# Sus scrofa METAP1D methionyl aminopeptidase type 1D (mitochondrial) [ENSSSCP00000016903]

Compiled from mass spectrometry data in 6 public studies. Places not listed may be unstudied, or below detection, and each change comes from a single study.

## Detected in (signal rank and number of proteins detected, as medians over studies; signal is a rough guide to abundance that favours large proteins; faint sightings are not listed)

- heart left ventricle — #1500 of 3500 (1 study)
- left ventricle — #1800 of 5000 (1 study)
- right ventricle — #2000 of 5000 (1 study)
- right atrium — #2000 of 5200 (1 study)
- left atrium — #2100 of 5200 (1 study)
- anterior pituitary cells — #3300 of 6400 (1 study)
- longissimus dorsi muscle — #3300 of 5100 (1 study)

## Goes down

- backfat of Ningxiang barrow pigs | 240 days vs 60 days of age | 1.8× (n=3)
- longissimus dorsi muscle of small-body Lijiang pigs | 6 months vs 0 months old, small-body Lijiang pigs | 1.9× (n=3)
- skeletal muscle (tibialis cranialis) of 3.5-month-old pigs | Duchenne muscular dystrophy model (DMD exon 52 deletion) vs wild type | 1.9× (n=3)